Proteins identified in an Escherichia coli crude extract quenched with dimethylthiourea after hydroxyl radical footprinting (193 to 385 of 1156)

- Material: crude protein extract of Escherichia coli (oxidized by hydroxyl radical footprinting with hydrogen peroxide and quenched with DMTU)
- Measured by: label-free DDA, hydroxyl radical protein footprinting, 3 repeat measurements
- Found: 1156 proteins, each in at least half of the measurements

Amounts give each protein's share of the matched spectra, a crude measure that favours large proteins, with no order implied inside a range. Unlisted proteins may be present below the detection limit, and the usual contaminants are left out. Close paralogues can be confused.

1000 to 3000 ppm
- argD
- aroB
- aspS
- cysJ
- dapA
- deoC
- ECBD_0391
- ECBD_0518
- ECBD_1054
- ECBD_1155
- ECBD_1336
- ECBD_2590
- ECBD_2734
- ECBD_2823
- ECBD_2841
- ECBD_2934
- ECBD_3046
- ECBD_3164
- ECBD_3332
- ECBD_3495
- ECBD_3619
- ECBD_3860
- ECBD_3982
- ECBD_4273
- folE
- glmM
- glnS
- hisS
- hmp
- ihfA
- mreB
- panC
- pepA
- pheS
- pheT
- poxB
- proA
- rpe
- rplM
- rplP
- rplV
- rpsL
- sufS
- yfbU
- ytfE

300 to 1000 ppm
- accA
- accD
- ackA
- argE
- argS
- bamA
- bamC
- betB
- clpX
- cysD
- cysQ
- deoA
- ECBD_0002
- ECBD_0115
- ECBD_0129
- ECBD_0183
- ECBD_0241
- ECBD_0243
- ECBD_0281
- ECBD_0340
- ECBD_0385
- ECBD_0489
- ECBD_0500
- ECBD_0514
- ECBD_0550
- ECBD_0672
- ECBD_0702
- ECBD_0711
- ECBD_0750
- ECBD_0814
- ECBD_1099
- ECBD_1201
- ECBD_1225
- ECBD_1340
- ECBD_1425
- ECBD_1503
- ECBD_1789
- ECBD_1883
- ECBD_1922
- ECBD_1967
- ECBD_1978
- ECBD_1981
- ECBD_2002
- ECBD_2026
- ECBD_2100
- ECBD_2157
- ECBD_2243
- ECBD_2329
- ECBD_2379
- ECBD_2386
- ECBD_2398
- ECBD_2447
- ECBD_2468
- ECBD_2476
- ECBD_2492
- ECBD_2508
- ECBD_2536
- ECBD_2706
- ECBD_2712
- ECBD_2729
- ECBD_2731
- ECBD_2784
- ECBD_2913
- ECBD_2928
- ECBD_2935
- ECBD_2937
- ECBD_3019
- ECBD_3058
- ECBD_3194
- ECBD_3215
- ECBD_3292
- ECBD_3293
- ECBD_3441
- ECBD_3493
- ECBD_3614
- ECBD_3645
- ECBD_3799
- ECBD_3859
- ECBD_3979
- ECBD_4013
- ECBD_4069
- ECBD_4082
- ECBD_4083
- ECBD_4102
- ECBD_4107
- ECBD_4111
- ECBD_4239
- ECBD_4240
- fbp
- gcvP
- ghrB
- gmhA
- gshB
- guaB
- gyrA
- gyrB
- hemL
- hisC
- hisG
- hldE
- hslO
- lptD
- map
- mfd
- mnmE
- mtlD
- nfuA
- pckA
- pdxB
- pdxJ
- plsB
- polA
- ppk
- proB
- purM
- purT
- purU
- ribH
- rodZ
- rpiA
- rplK
- rplO
- rplS
- rplU
- rplX
- rpoZ
- rpsF
- rpsH
- rpsJ
- rpsK
- rpsN
- rpsP
- rpsR
- rpsS
- rpsT
- rraA
- secA
- secB
- selD
- speA
- sthA
- tdh
- trpA
- tyrS
- uvrA
- yaeH
- ygfZ
- zapB